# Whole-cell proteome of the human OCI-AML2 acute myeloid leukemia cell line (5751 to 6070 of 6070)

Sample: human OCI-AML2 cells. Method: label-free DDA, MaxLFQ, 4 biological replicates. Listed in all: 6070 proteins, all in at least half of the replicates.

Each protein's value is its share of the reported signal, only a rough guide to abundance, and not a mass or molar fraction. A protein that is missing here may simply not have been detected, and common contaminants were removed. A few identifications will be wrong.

Inhibitor of growth protein 1 (ING1): 3 ppm, seen in 2 of 4; BLOC-2 complex member HPS5 (HPS5): 3 ppm, seen in 2 of 4; Uncharacterized protein C14orf119 (C14orf119): 3 ppm, seen in 3 of 4; BTB/POZ domain-containing protein KCTD18 (KCTD18): 3 ppm, seen in 3 of 4; NAD(P)H oxidoreductase RTN4IP1, mitochondrial (RTN4IP1): 3 ppm, seen in 2 of 4; Mediator of RNA polymerase II transcription subunit 13-like (MED13L): 3 ppm, seen in 3 of 4; Tyrosine-protein kinase Fyn (FYN): 3 ppm; Protein FAM234A (FAM234A): 3 ppm; Cystatin-F (CST7): 3 ppm.
Zinc finger protein 800 (ZNF800): 3 ppm, seen in 2 of 4; Regulatory factor X-associated protein (RFXAP): 2.9 ppm; Centromere protein K (CENPK): 2.9 ppm, seen in 3 of 4; Protein Jumonji (JARID2): 2.9 ppm, seen in 3 of 4; E3 ubiquitin-protein ligase TRIM13 (TRIM13): 2.9 ppm, seen in 3 of 4; Transmembrane anterior posterior transformation protein 1 homolog (TAPT1): 2.9 ppm; Mitogen-activated protein kinase kinase kinase 2 (MAP3K2): 2.9 ppm; Glutathione S-transferase C-terminal domain-containing protein (GSTCD): 2.9 ppm, seen in 3 of 4; Essential MCU regulator, mitochondrial (SMDT1): 2.9 ppm, seen in 3 of 4.
DNA replication ATP-dependent helicase/nuclease DNA2 (DNA2): 2.9 ppm, seen in 3 of 4; Phosphopantothenoylcysteine decarboxylase (PPCDC): 2.9 ppm, seen in 3 of 4; Quinone oxidoreductase PIG3 (TP53I3): 2.9 ppm; Sortilin (SORT1): 2.9 ppm, seen in 3 of 4; PDZ domain-containing protein 8 (PDZD8): 2.9 ppm, seen in 3 of 4; F-box/LRR-repeat protein 12 (FBXL12): 2.9 ppm; Beta-parvin (PARVB): 2.9 ppm; Cysteine protease ATG4C (ATG4C): 2.9 ppm; Glutamate-rich protein 1 (ERICH1): 2.9 ppm.
Peroxisomal ATPase PEX6 (PEX6): 2.9 ppm; Low density lipoprotein receptor adapter protein 1 (LDLRAP1): 2.9 ppm, seen in 3 of 4; PAXIP1-associated glutamate-rich protein 1 (PAGR1): 2.9 ppm, seen in 3 of 4; Mitochondrial ribosome-associated GTPase 2 (MTG2): 2.9 ppm, seen in 3 of 4; Rho guanine nucleotide exchange factor 11 (ARHGEF11): 2.9 ppm; Protein lin-54 homolog (LIN54): 2.8 ppm; Coordinator of PRMT5 and differentiation stimulator (COPRS): 2.8 ppm; Spermatogenesis-associated serine-rich protein 2 (SPATS2): 2.8 ppm; Flt3-interacting zinc finger protein 1 (FIZ1): 2.8 ppm, seen in 3 of 4.
Gephyrin (GPHN): 2.8 ppm, seen in 2 of 4; Serine/threonine-protein kinase tousled-like 1 (TLK1): 2.8 ppm, seen in 2 of 4; Katanin p80 WD40 repeat-containing subunit B1 (KATNB1): 2.8 ppm, seen in 2 of 4; Cytochrome c oxidase assembly factor 1 homolog (COA1): 2.8 ppm; SPRY domain-containing protein 7 (SPRYD7): 2.8 ppm, seen in 3 of 4; BMP-2-inducible protein kinase (BMP2K): 2.8 ppm; Cell division cycle-associated protein 7 (CDCA7): 2.8 ppm; Retinoblastoma-like protein 2 (RBL2): 2.8 ppm; Ubiquitin-conjugating enzyme E2 variant 3 (UEVLD): 2.8 ppm.
Dysbindin (DTNBP1): 2.8 ppm, seen in 2 of 4; E3 ubiquitin-protein ligase RNF13 (RNF13): 2.8 ppm, seen in 3 of 4; DNA excision repair protein ERCC-6 (ERCC6): 2.8 ppm; Kelch-like protein 7 (KLHL7): 2.8 ppm, seen in 2 of 4; E3 ubiquitin-protein ligase Jade-2 (JADE2): 2.8 ppm, seen in 2 of 4; Phosphomannomutase 1 (PMM1): 2.8 ppm, seen in 3 of 4; Cyclin-T2 (CCNT2): 2.8 ppm, seen in 3 of 4; Caspase-9 (CASP9): 2.7 ppm; Wilms tumor protein (WT1): 2.7 ppm, seen in 3 of 4.
Chondroitin sulfate synthase 1 (CHSY1): 2.7 ppm; FIGNL1-interacting regulator of recombination and mitosis (FIRRM): 2.7 ppm; Transmembrane protein C1orf162 (C1orf162): 2.7 ppm; Nuclease EXOG, mitochondrial (EXOG): 2.7 ppm; Forkhead box protein N2 (FOXN2/FOXN3): 2.7 ppm, seen in 2 of 4; Zinc finger protein 761 (ZNF761): 2.7 ppm, seen in 2 of 4; RWD domain-containing protein 4 (RWDD4): 2.7 ppm, seen in 2 of 4; Mitochondrial ubiquitin ligase activator of NFKB 1 (MUL1): 2.7 ppm, seen in 3 of 4; RanBP-type and C3HC4-type zinc finger-containing protein 1 (RBCK1): 2.7 ppm, seen in 2 of 4.
Anaphase-promoting complex subunit CDC26 (CDC26): 2.7 ppm, seen in 2 of 4; Synaptojanin-2-binding protein (SYNJ2BP): 2.6 ppm; Cobalamin trafficking protein CblD (MMADHC): 2.6 ppm, seen in 3 of 4; Diphthine--ammonia ligase (DPH6): 2.6 ppm, seen in 3 of 4; Transmembrane protein 201 (TMEM201): 2.6 ppm, seen in 3 of 4; Transforming growth factor-beta receptor-associated protein 1 (TGFBRAP1): 2.6 ppm, seen in 3 of 4; 182 kDa tankyrase-1-binding protein (TNKS1BP1): 2.6 ppm; Optineurin (OPTN): 2.6 ppm, seen in 2 of 4; Glycosyltransferase 8 domain-containing protein 1 (GLT8D1): 2.6 ppm, seen in 3 of 4.
TBC1 domain family member 4 (TBC1D4): 2.6 ppm; Starch-binding domain-containing protein 1 (STBD1): 2.6 ppm, seen in 3 of 4; 3-hydroxy-3-methylglutaryl-coenzyme A reductase (HMGCR): 2.6 ppm, seen in 3 of 4; E3 ubiquitin-protein ligase RNF168 (RNF168): 2.6 ppm, seen in 3 of 4; Ankyrin repeat domain-containing protein 46 (ANKRD46): 2.6 ppm, seen in 3 of 4; Terminal nucleotidyltransferase 5A (TENT5A): 2.6 ppm, seen in 3 of 4; Synaptopodin-2 (SYNPO2): 2.6 ppm, seen in 2 of 4; Solute carrier family 26 member 6 (SLC26A6): 2.6 ppm, seen in 2 of 4; Calsyntenin-2 (CLSTN2): 2.6 ppm, seen in 3 of 4.
RNA-binding region-containing protein 3 (RNPC3): 2.6 ppm; Mitofusin-1 (MFN1): 2.6 ppm, seen in 2 of 4; E3 ubiquitin-protein ligase RNF220 (RNF220): 2.5 ppm, seen in 2 of 4; Zinc finger protein 691 (ZNF691): 2.5 ppm; Coiled-coil-helix-coiled-coil-helix domain-containing protein 7 (CHCHD7): 2.5 ppm, seen in 2 of 4; Neurogenic locus notch homolog protein 2 (NOTCH2): 2.5 ppm, seen in 3 of 4; tRNA-splicing endonuclease subunit Sen34 (TSEN34): 2.5 ppm, seen in 3 of 4; G1/S-specific cyclin-D3 (CCND3): 2.5 ppm, seen in 2 of 4; Ras and Rab interactor-like protein (RINL): 2.5 ppm, seen in 3 of 4.
Cytosolic endo-beta-N-acetylglucosaminidase (ENGASE): 2.5 ppm, seen in 3 of 4; Inositol hexakisphosphate kinase 1 (IP6K1): 2.4 ppm, seen in 3 of 4; Ras-related protein Rab-33B (RAB33B): 2.4 ppm; 2-iminobutanoate/2-iminopropanoate deaminase (RIDA): 2.4 ppm, seen in 2 of 4; LYR motif-containing protein 4 (LYRM4): 2.4 ppm, seen in 2 of 4; Mitochondrial tRNA-specific 2-thiouridylase 1 (TRMU): 2.4 ppm, seen in 3 of 4; 2'-5'-oligoadenylate synthase 2 (OAS2): 2.4 ppm, seen in 3 of 4; Chromosome transmission fidelity protein 8 homolog (CHTF8): 2.4 ppm, seen in 3 of 4; F-box/LRR-repeat protein 19 (FBXL19): 2.4 ppm.
CAP-Gly domain-containing linker protein 2 (CLIP2): 2.4 ppm, seen in 3 of 4; Solute carrier family 66 member 2 (SLC66A2): 2.4 ppm, seen in 2 of 4; Catechol O-methyltransferase domain-containing protein 1 (COMTD1): 2.4 ppm, seen in 3 of 4; Tyrosine-protein kinase Tec (TEC): 2.4 ppm, seen in 2 of 4; tRNA N6-adenosine threonylcarbamoyltransferase, mitochondrial (OSGEPL1): 2.4 ppm; Selenoprotein N (SELENON): 2.4 ppm, seen in 3 of 4; Zinc finger protein 430 (ZNF430): 2.4 ppm; WASH complex subunit 2C (WASHC2C): 2.4 ppm, seen in 3 of 4; Plasmanylethanolamine desaturase 1 (PEDS1): 2.4 ppm, seen in 3 of 4.
DNA-directed DNA/RNA polymerase mu (POLM): 2.4 ppm; EEF1A lysine methyltransferase 1 (EEF1AKMT1): 2.3 ppm, seen in 2 of 4; Ceramide-1-phosphate transfer protein (CPTP): 2.3 ppm, seen in 2 of 4; Adenylate cyclase type 9 (ADCY9): 2.3 ppm, seen in 2 of 4; Biogenesis of lysosome-related organelles complex 1 subunit 6 (BLOC1S6): 2.3 ppm, seen in 2 of 4; Cyclin-D1-binding protein 1 (CCNDBP1): 2.3 ppm, seen in 2 of 4; tRNA-splicing endonuclease subunit Sen15 (TSEN15): 2.3 ppm; Fatty acyl-CoA reductase 2 (FAR2): 2.3 ppm, seen in 2 of 4; Phosphatidylinositol 4-kinase type 2-beta (PI4K2B): 2.3 ppm, seen in 3 of 4.
5-azacytidine-induced protein 2 (AZI2): 2.3 ppm, seen in 2 of 4; CDK2-associated and cullin domain-containing protein 1 (CACUL1): 2.3 ppm, seen in 2 of 4; Trophoblast glycoprotein (TPBG): 2.3 ppm; Succinate dehydrogenase assembly factor 2, mitochondrial (SDHAF2): 2.3 ppm, seen in 3 of 4; Ferroptosis suppressor protein 1 (AIFM2): 2.3 ppm, seen in 2 of 4; Taperin (TPRN): 2.2 ppm; Lysosome-associated membrane glycoprotein 5 (LAMP5): 2.2 ppm; Serine/threonine-protein phosphatase 6 regulatory ankyrin repeat subunit C (ANKRD52): 2.2 ppm, seen in 2 of 4; Prenylated Rab acceptor protein 1 (RABAC1): 2.2 ppm, seen in 2 of 4.
LYR motif-containing protein 2 (LYRM2): 2.2 ppm, seen in 2 of 4; Zinc finger protein 280D (ZNF280D): 2.2 ppm, seen in 3 of 4; Poly(A) RNA polymerase GLD2 (TENT2): 2.2 ppm, seen in 3 of 4; E3 ubiquitin-protein ligase MIB1 (MIB1): 2.2 ppm, seen in 2 of 4; Iron-sulfur cluster transfer protein NUBPL (NUBPL): 2.2 ppm, seen in 2 of 4; Tyrosine-protein kinase JAK3 (JAK3): 2.2 ppm, seen in 3 of 4; Tumor necrosis factor alpha-induced protein 3 (TNFAIP3): 2.1 ppm; RAB6-interacting golgin (GORAB): 2.1 ppm, seen in 2 of 4; Carbonic anhydrase 13 (CA13): 2.1 ppm, seen in 2 of 4.
Serine/threonine-protein kinase 17A (STK17A): 2.1 ppm, seen in 2 of 4; Solute carrier family 53 member 1 (XPR1): 2.1 ppm, seen in 2 of 4; Alpha-N-acetylglucosaminidase (NAGLU): 2.1 ppm, seen in 2 of 4; Autophagy-related protein 101 (ATG101): 2.1 ppm, seen in 2 of 4; NEDD4 family-interacting protein 1 (NDFIP1): 2.1 ppm, seen in 2 of 4; Mothers against decapentaplegic homolog 5 (SMAD5): 2.1 ppm, seen in 3 of 4; Tax1-binding protein 3 (TAX1BP3): 2.1 ppm, seen in 2 of 4; RecQ-mediated genome instability protein 2 (RMI2): 2.1 ppm, seen in 2 of 4; Mediator of RNA polymerase II transcription subunit 11 (MED11): 2.1 ppm, seen in 2 of 4.
Sodium/myo-inositol cotransporter (SLC5A3): 2.1 ppm, seen in 2 of 4; UPF0711 protein C18orf21 (C18orf21): 2.1 ppm, seen in 2 of 4; Zinc finger protein 124 (ZNF124): 2.1 ppm, seen in 2 of 4; Peroxisomal leader peptide-processing protease (TYSND1): 2.1 ppm, seen in 2 of 4; Protein kinase C and casein kinase substrate in neurons protein 3 (PACSIN3): 2.1 ppm, seen in 2 of 4; Zinc transporter ZIP9 (SLC39A9): 2.1 ppm, seen in 2 of 4; Probable RNA-binding protein 23 (RBM23): 2.1 ppm, seen in 3 of 4; Gasdermin-E (GSDME): 2.1 ppm; CD9 antigen (CD9): 2 ppm, seen in 2 of 4.
Hyccin (HYCC1): 2 ppm, seen in 2 of 4; SART3: 2 ppm, seen in 3 of 4; Phosphatase and actin regulator 2 (PHACTR2): 2 ppm, seen in 2 of 4; N-alpha-acetyltransferase 38, NatC auxiliary subunit (NAA38): 2 ppm; Zinc finger protein 385A (ZNF385A): 2 ppm; rRNA N(6)-adenosine-methyltransferase ZCCHC4 (ZCCHC4): 2 ppm; Liprin-beta-1 (PPFIBP1): 2 ppm, seen in 2 of 4; Leucine-rich repeat protein 1 (LRR1): 2 ppm; CREB-regulated transcription coactivator 1 (CRTC1): 2 ppm, seen in 3 of 4.
Serine incorporator 3 (SERINC3): 2 ppm, seen in 2 of 4; Nuclear receptor coactivator 3 (NCOA3): 1.9 ppm, seen in 2 of 4; Pyruvate carboxylase, mitochondrial (PC): 1.9 ppm, seen in 2 of 4; Protein spinster homolog 3 (SPNS3): 1.9 ppm, seen in 2 of 4; Fibrosin-1-like protein (FBRSL1): 1.9 ppm, seen in 3 of 4; Sodium-coupled neutral amino acid transporter 7 (SLC38A7): 1.9 ppm, seen in 2 of 4; Receptor-interacting serine/threonine-protein kinase 3 (RIPK3): 1.9 ppm, seen in 2 of 4; Inositol polyphosphate 4-phosphatase type II (INPP4B): 1.9 ppm; NACHT, LRR and PYD domains-containing protein 2 (NLRP2): 1.9 ppm, seen in 2 of 4.
GDH/6PGL endoplasmic bifunctional protein (H6PD): 1.9 ppm; [F-actin]-monooxygenase MICAL3 (MICAL3): 1.9 ppm, seen in 2 of 4; Sorting nexin-11 (SNX11): 1.9 ppm, seen in 2 of 4; Deoxyribonuclease TATDN3 (TATDN3): 1.9 ppm, seen in 2 of 4; LIM domain kinase 1 (LIMK1): 1.9 ppm, seen in 3 of 4; Complement factor D (CFD): 1.9 ppm, seen in 2 of 4; tRNA-splicing endonuclease subunit Sen54 (TSEN54): 1.9 ppm, seen in 2 of 4; Casein kinase I isoform gamma-1 (CSNK1G1): 1.9 ppm; Zinc finger protein 511 (ZNF511): 1.9 ppm, seen in 2 of 4.
Serine/threonine-protein kinase N2 (PKN2): 1.8 ppm, seen in 2 of 4; DNA dC->dU-editing enzyme APOBEC-3G (APOBEC3G): 1.8 ppm, seen in 3 of 4; BLOC-1-related complex subunit 8 (BORCS8): 1.8 ppm, seen in 2 of 4; Zinc finger and BTB domain-containing protein 9 (ZBTB9): 1.8 ppm, seen in 2 of 4; Transmembrane protein 69 (TMEM69): 1.8 ppm, seen in 2 of 4; Uncharacterized protein C9orf40 (C9orf40): 1.8 ppm, seen in 2 of 4; Rhox homeobox family member 2 (RHOXF2): 1.8 ppm, seen in 2 of 4; Up-regulator of cell proliferation (URGCP): 1.7 ppm; Protein TASOR 2 (TASOR2): 1.7 ppm, seen in 2 of 4.
Interleukin-6 receptor subunit alpha (IL6R): 1.7 ppm, seen in 2 of 4; Serine/threonine-protein kinase RIO3 (RIOK3): 1.7 ppm, seen in 2 of 4; FERM and PDZ domain-containing protein 3 (FRMPD3): 1.7 ppm, seen in 2 of 4; DNA topoisomerase 3-beta-1 (TOP3B): 1.7 ppm, seen in 2 of 4; Protein FAM117B (FAM117B): 1.7 ppm, seen in 3 of 4; Granulocyte-macrophage colony-stimulating factor receptor subunit alpha (CSF2RA): 1.7 ppm, seen in 2 of 4; GPN-loop GTPase 3 (GPN3): 1.7 ppm, seen in 2 of 4; GDP-fucose protein O-fucosyltransferase 2 (POFUT2): 1.7 ppm, seen in 2 of 4; Protein-S-isoprenylcysteine O-methyltransferase (ICMT): 1.7 ppm, seen in 3 of 4.
Sestrin-2 (SESN2): 1.7 ppm, seen in 2 of 4; Zinc finger transcription factor Trps1 (TRPS1): 1.7 ppm; Kelch repeat and BTB domain-containing protein 8 (KBTBD8): 1.7 ppm, seen in 2 of 4; Fatty-acid amide hydrolase 1 (FAAH): 1.7 ppm, seen in 2 of 4; BEN domain-containing protein 3 (BEND3): 1.7 ppm, seen in 2 of 4; CCR4-NOT transcription complex subunit 6 (CNOT6): 1.6 ppm, seen in 3 of 4; Adaptin ear-binding coat-associated protein 1 (NECAP1): 1.6 ppm, seen in 2 of 4; NADH dehydrogenase (ubiquinone) complex I, assembly factor 6 (NDUFAF6): 1.6 ppm, seen in 2 of 4; Mitochondrial dynamics protein MIEF1 (MIEF1): 1.6 ppm, seen in 2 of 4.
Induced myeloid leukemia cell differentiation protein Mcl-1 (MCL1): 1.6 ppm, seen in 3 of 4; Protein lin-28 homolog B (LIN28B): 1.6 ppm, seen in 2 of 4; Glucosamine-6-phosphate deaminase 2 (GNPDA2): 1.6 ppm, seen in 2 of 4; NmrA-like family domain-containing protein 1 (NMRAL1): 1.6 ppm, seen in 2 of 4; Lambda-crystallin homolog (CRYL1): 1.6 ppm, seen in 2 of 4; Centromere protein P (CENPP): 1.6 ppm; INO80 complex subunit E (INO80E): 1.6 ppm, seen in 2 of 4; Zinc transporter 6 (SLC30A6): 1.6 ppm, seen in 2 of 4; Rab proteins geranylgeranyltransferase component A 1 (CHM): 1.6 ppm, seen in 2 of 4.
Caspase recruitment domain-containing protein 6 (CARD6): 1.6 ppm, seen in 2 of 4; Dolichyldiphosphatase 1 (DOLPP1): 1.6 ppm, seen in 3 of 4; Enoyl-CoA delta isomerase 2 (ECI2): 1.6 ppm, seen in 2 of 4; EEF1A lysine methyltransferase 2 (EEF1AKMT2): 1.6 ppm, seen in 2 of 4; Leucine-rich melanocyte differentiation-associated protein (LRMDA): 1.6 ppm, seen in 2 of 4; Integrator complex subunit 6-like (INTS6L): 1.6 ppm, seen in 2 of 4; Diphthine methyltransferase (DPH7): 1.6 ppm, seen in 2 of 4; Mediator of RNA polymerase II transcription subunit 21 (MED21): 1.5 ppm, seen in 2 of 4; Protein-arginine deiminase type-2 (PADI2): 1.5 ppm.
Cytochrome c oxidase assembly protein COX16 homolog, mitochondrial (COX16): 1.5 ppm, seen in 2 of 4; Zinc finger protein 131 (ZNF131): 1.5 ppm, seen in 2 of 4; Transcription elongation factor, mitochondrial (TEFM): 1.5 ppm, seen in 2 of 4; GTP-binding protein 8 (GTPBP8): 1.5 ppm, seen in 2 of 4; Kidney mitochondrial carrier protein 1 (SLC25A30): 1.5 ppm, seen in 2 of 4; rRNA N(6)-adenosine-methyltransferase METTL5 (METTL5): 1.5 ppm, seen in 2 of 4; Amyloid-beta precursor protein (APP): 1.5 ppm, seen in 2 of 4; Acyl-coenzyme A thioesterase THEM4 (THEM4): 1.5 ppm, seen in 2 of 4; Headcase protein homolog (HECA): 1.5 ppm, seen in 3 of 4.
Cell division cycle 7-related protein kinase (CDC7): 1.5 ppm, seen in 2 of 4; Protein Jade-1 (JADE1): 1.4 ppm, seen in 2 of 4; Nuclear receptor coactivator 4 (NCOA4): 1.4 ppm, seen in 2 of 4; Flap endonuclease GEN homolog 1 (GEN1): 1.4 ppm, seen in 2 of 4; BTB/POZ domain-containing protein KCTD9 (KCTD9): 1.4 ppm, seen in 2 of 4; Transcription termination factor 4, mitochondrial (MTERF4): 1.4 ppm, seen in 2 of 4; N-acylneuraminate-9-phosphatase (NANP): 1.4 ppm, seen in 2 of 4; Protein FAM8A1 (FAM8A1): 1.4 ppm, seen in 2 of 4; Leukocyte receptor cluster member 9 (LENG9): 1.4 ppm, seen in 2 of 4.
SPRY domain-containing protein 3 (SPRYD3): 1.4 ppm, seen in 2 of 4; Guanylate-binding protein 4 (GBP4): 1.4 ppm, seen in 2 of 4; Protein-L-isoaspartate O-methyltransferase domain-containing protein 1 (PCMTD1): 1.4 ppm, seen in 2 of 4; Actin maturation protease (ACTMAP): 1.4 ppm, seen in 2 of 4; Peroxisomal membrane protein PMP34 (SLC25A17): 1.4 ppm, seen in 2 of 4; KICSTOR complex protein ITFG2 (ITFG2): 1.4 ppm, seen in 2 of 4; Endoribonuclease YbeY (YBEY): 1.4 ppm, seen in 2 of 4; La-related protein 1B (LARP1B): 1.4 ppm, seen in 2 of 4; Single-stranded DNA-binding protein 4 (SSBP4): 1.3 ppm.
5-formyltetrahydrofolate cyclo-ligase (MTHFS): 1.3 ppm, seen in 2 of 4; BTB/POZ domain-containing protein KCTD15 (KCTD15): 1.3 ppm, seen in 2 of 4; Ergosterol biosynthetic protein 28 homolog (ERG28): 1.3 ppm, seen in 2 of 4; Hsp90 co-chaperone Cdc37-like 1 (CDC37L1): 1.3 ppm, seen in 2 of 4; Transmembrane protein 164 (TMEM164): 1.3 ppm, seen in 2 of 4; Gamma-tubulin complex component 5 (TUBGCP5): 1.3 ppm, seen in 2 of 4; Nucleus accumbens-associated protein 2 (NACC2): 1.3 ppm, seen in 2 of 4; Mitochondrial import inner membrane translocase subunit Tim10 B (TIMM10B): 1.3 ppm, seen in 2 of 4; Transforming growth factor beta-1 proprotein (TGFB1): 1.2 ppm, seen in 2 of 4.
Ras-related protein Rab-20 (RAB20): 1.2 ppm, seen in 2 of 4; Transmembrane protein 14C (TMEM14C): 1.2 ppm, seen in 2 of 4; F-box/LRR-repeat protein 20 (FBXL20): 1.2 ppm, seen in 2 of 4; Leucine-rich repeat-containing protein 58 (LRRC58): 1.2 ppm, seen in 2 of 4; Dol-P-Glc:Glc(2)Man(9)GlcNAc(2)-PP-Dol alpha-1,2-glucosyltransferase (ALG10/ALG10B): 1.2 ppm, seen in 2 of 4; Microtubule-associated protein 1A (MAP1A): 1.2 ppm, seen in 2 of 4; Small RNA 2'-O-methyltransferase (HENMT1): 1.2 ppm, seen in 2 of 4; Protein arginine N-methyltransferase 6 (PRMT6): 1.2 ppm, seen in 2 of 4; F-box/LRR-repeat protein 15 (FBXL15): 1.2 ppm, seen in 2 of 4.
NF-kappa-B inhibitor alpha (NFKBIA): 1.2 ppm, seen in 2 of 4; BTB/POZ domain-containing protein KCTD3 (KCTD3): 1.2 ppm, seen in 2 of 4; Tumor necrosis factor receptor superfamily member 3 (LTBR): 1.2 ppm, seen in 2 of 4; HAUS augmin-like complex subunit 2 (HAUS2): 1.2 ppm, seen in 2 of 4; Protein N-lysine methyltransferase METTL21A (METTL21A): 1.2 ppm, seen in 2 of 4; Biotin--protein ligase (HLCS): 1.2 ppm, seen in 2 of 4; Mitochondrial potassium channel ATP-binding subunit (ABCB8): 1.1 ppm, seen in 2 of 4; Zinc finger TRAF-type-containing protein 1 (ZFTRAF1): 1.1 ppm, seen in 2 of 4; Monocyte differentiation antigen CD14 (CD14): 1.1 ppm, seen in 2 of 4.
Formylglycine-generating enzyme (SUMF1): 1.1 ppm, seen in 2 of 4; Tetratricopeptide repeat protein 7A (TTC7A): 1.1 ppm, seen in 2 of 4; Histone-lysine N-methyltransferase SETD1B (SETD1B): 1.1 ppm, seen in 2 of 4; Insulin-like growth factor-binding protein 2 (IGFBP2): 1.1 ppm, seen in 2 of 4; Mitochondrial inner membrane protease ATP23 homolog (ATP23): 1.1 ppm, seen in 2 of 4; Cytosolic carboxypeptidase 1 (AGTPBP1): 1.1 ppm, seen in 2 of 4; Ankyrin repeat domain-containing protein 39 (ANKRD39): 1.1 ppm, seen in 2 of 4; Epidermal growth factor receptor kinase substrate 8 (EPS8): 1.1 ppm, seen in 2 of 4; Proton-coupled zinc antiporter SLC30A5 (SLC30A5): 1.1 ppm, seen in 2 of 4.
Oxysterol-binding protein-related protein 2 (OSBPL2): 1 ppm, seen in 2 of 4; Protein YIPF6 (YIPF6): 1 ppm, seen in 2 of 4; Kinase suppressor of Ras 1 (KSR1): 1 ppm, seen in 2 of 4; Peptidyl-prolyl cis-trans isomerase FKBP7 (FKBP7): 1 ppm, seen in 2 of 4; Mediator of RNA polymerase II transcription subunit 31 (MED31): 0.99 ppm, seen in 2 of 4; Protein prenyltransferase alpha subunit repeat-containing protein 1 (PTAR1): 0.97 ppm, seen in 2 of 4; Target of rapamycin complex 2 subunit MAPKAP1 (MAPKAP1): 0.96 ppm, seen in 2 of 4; Nectin-1 (NECTIN1): 0.96 ppm, seen in 2 of 4; PDZ domain-containing protein 11 (PDZD11): 0.95 ppm, seen in 2 of 4.
Membrane-associated phosphatidylinositol transfer protein 1 (PITPNM1): 0.93 ppm, seen in 2 of 4; ER degradation-enhancing alpha-mannosidase-like protein 1 (EDEM1): 0.93 ppm, seen in 2 of 4; F-box only protein 5 (FBXO5): 0.91 ppm, seen in 2 of 4; Transmembrane and coiled-coil domain-containing protein 6 (TMCO6): 0.88 ppm, seen in 2 of 4; S-adenosylmethionine decarboxylase proenzyme (AMD1): 0.86 ppm, seen in 2 of 4; Solute carrier family 2, facilitated glucose transporter member 5 (SLC2A5): 0.86 ppm, seen in 2 of 4; Mitochondrial import receptor subunit TOM6 homolog (TOMM6): 0.84 ppm, seen in 3 of 4; ER membrane protein complex subunit 9 (EMC9): 0.84 ppm, seen in 2 of 4; Dol-P-Man:Man(7)GlcNAc(2)-PP-Dol alpha-1,6-mannosyltransferase (ALG12): 0.82 ppm, seen in 2 of 4.
Small ubiquitin-related modifier 3 (SUMO3): 0.8 ppm, seen in 2 of 4; Nonsense-mediated mRNA decay factor SMG5 (SMG5): 0.8 ppm, seen in 2 of 4; DNA repair and recombination protein RAD54B (RAD54B): 0.79 ppm, seen in 2 of 4; Transcription elongation factor A N-terminal and central domain-containing protein 2 (TCEANC2): 0.79 ppm, seen in 2 of 4; BTB/POZ domain-containing adapter for CUL3-mediated RhoA degradation protein 3 (KCTD10): 0.77 ppm, seen in 2 of 4; FXYD domain-containing ion transport regulator 5 (FXYD5): 0.76 ppm, seen in 2 of 4; Segment polarity protein dishevelled homolog DVL-3 (DVL3): 0.73 ppm, seen in 2 of 4; DNA repair protein XRCC3 (XRCC3): 0.72 ppm, seen in 2 of 4; Ankyrin repeat and SOCS box protein 6 (ASB6): 0.72 ppm, seen in 2 of 4.
Methyltransferase HEMK2 (HEMK2): 0.65 ppm, seen in 2 of 4; Intraflagellar transport protein 20 homolog (IFT20): 0.57 ppm, seen in 2 of 4; tRNA-uridine aminocarboxypropyltransferase 1 (DTWD1): 0.54 ppm, seen in 2 of 4; E3 ubiquitin-protein ligase RNF149 (RNF149): 0.53 ppm, seen in 2 of 4; Phosphofurin acidic cluster sorting protein 2 (PACS2): 0.52 ppm, seen in 2 of 4.